Them6 – Protein THEM6, Mesocricetus auratus

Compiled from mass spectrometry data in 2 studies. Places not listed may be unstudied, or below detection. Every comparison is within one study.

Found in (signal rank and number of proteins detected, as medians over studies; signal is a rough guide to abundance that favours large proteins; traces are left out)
- BHK-21 cells  rank 1800 of 7000 (1 study)
- inferior colliculus  rank 2800 of 5000 (1 study)

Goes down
- 4 °C cold exposure vs 37 °C — hamster BHK-21 fibroblast cells — 1.6× (n=4)